**Rattus norvegicus Swi5 DNA repair protein SWI5 homolog [Q63ZV7]**

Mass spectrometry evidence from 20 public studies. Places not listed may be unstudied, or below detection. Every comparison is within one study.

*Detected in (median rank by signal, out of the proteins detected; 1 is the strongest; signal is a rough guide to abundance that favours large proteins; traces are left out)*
primitive heart tube: rank 1800 of 7100 (1 study)
INS-1 832/13 cells: rank 1300 of 3200 (1 study)
heart primordium: rank 2300 of 7200 (1 study)
ovary: rank 1300 of 2400 (1 study)
INS-1E cells: rank 2400 of 6300 (2 studies, 1500 to 3400)
thymus: rank 2300 of 3800 (1 study)
INS-1 cells: rank 2700 of 4600 (1 study)
atrial cardiomyocytes: rank 2700 of 4400 (1 study)
astrocytes: rank 2500 of 3700 (1 study)
lateral septum: rank 2500 of 3800 (1 study)
PC12 cells: rank 2600 of 3700 (2 studies, 2500 to 2700)
neurointermediate lobe of pituitary: rank 3800 of 7800 (1 study)
glomerulus: rank 3900 of 6200 (1 study)
hippocampus: rank 4600 of 8500 (2 studies, 3800 to 5500)
kidney: rank 4600 of 7600 (2 studies, 4400 to 4800)
bone marrow mesenchymal stromal cells: rank 5100 of 7300 (1 study)

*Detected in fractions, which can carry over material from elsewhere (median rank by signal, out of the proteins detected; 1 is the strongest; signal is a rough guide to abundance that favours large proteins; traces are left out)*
INS-1E cells, cytoplasm: rank 1400 of 6800 (1 study)

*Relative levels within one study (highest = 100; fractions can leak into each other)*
fractions of INS-1E cells: cytoplasm 100, whole 25, nucleus 3

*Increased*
ATG5 knockout vs wild type — rat PC12 cells (total cell lysate) — quantified only in ATG5 KO (n=3)

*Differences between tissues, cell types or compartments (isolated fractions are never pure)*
cytoplasm vs total lysate — Rattus norvegicus INS-1E cells — 3x higher (n=3)
nucleus vs total lysate — Rattus norvegicus INS-1E cells — 7.4x lower (n=3)